**CRY2 (Cryptochrome-2), Arabidopsis thaliana**

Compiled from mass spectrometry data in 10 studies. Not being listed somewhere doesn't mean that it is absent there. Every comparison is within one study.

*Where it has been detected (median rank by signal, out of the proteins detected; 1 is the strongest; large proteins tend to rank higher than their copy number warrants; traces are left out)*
- seedling [no. 3100 of 5600 (4 studies, 2500 to 4200)]
- root [no. 4500 of 7300 (2 studies, 3600 to 5500)]

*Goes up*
- carbon starvation vs control with carbon, in Arabidopsis thaliana Col-0 plants: 3.1x (n=4)

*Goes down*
- 4 h white light vs 0 h (etiolated), in whole seedlings of Arabidopsis thaliana Col-0 grown 3 days in the dark: 20x (n=3)
- 8 h white light vs 0 h (etiolated), in whole seedlings of Arabidopsis thaliana Col-0 grown 3 days in the dark: 11x (n=3)
- 12 h white light vs 0 h (etiolated), in whole seedlings of Arabidopsis thaliana Col-0 grown 3 days in the dark: 13x (n=3)
- 24 h white light vs 0 h (etiolated), in whole seedlings of Arabidopsis thaliana Col-0 grown 3 days in the dark: 12x (n=3); this study has 3 more such comparisons

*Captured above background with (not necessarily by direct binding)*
- ACINUS-TurboID vs TurboID-YFP control, in streptavidin pull-downs from 10-day-old Arabidopsis thaliana seedlings: 6x (n=3)
- ACINUSΔRSB-TurboID vs TurboID-YFP control, in streptavidin pull-downs from 10-day-old Arabidopsis thaliana seedlings: 7x (n=3)
- AHA-labelled click enrichment vs no-AHA control, in click-enriched newly synthesized proteins from Arabidopsis thaliana seedlings: 5.8x (n=4)
- histone H2B-TurboID pull-down vs nuclear TurboID-YFP control, in biotin-labelled streptavidin pull-downs from transgenic Arabidopsis thaliana seedlings expressing nuclear TurboID-YFP: 3.2x (n=3)